p4ha2 procollagen-proline 4-dioxygenase, Danio rerio

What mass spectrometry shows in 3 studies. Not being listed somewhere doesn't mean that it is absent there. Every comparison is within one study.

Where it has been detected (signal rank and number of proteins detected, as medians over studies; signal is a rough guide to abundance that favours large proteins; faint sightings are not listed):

- PAC2 cells  rank 1100 of 6400 (1 study)
- embryo  rank 2200 of 7700 (1 study)
- larval trunk  rank 3000 of 5700 (1 study)

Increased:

- zebrafish PAC2 embryonic cell line cultured cells | day 28 (late stationary phase) vs day 4 (early exponential phase) | 2.4-fold (n=3)
- zebrafish PAC2 embryonic cell line cultured cells | day 18 (early stationary phase) vs day 7 (mid-exponential phase) | 1.7-fold (n=3)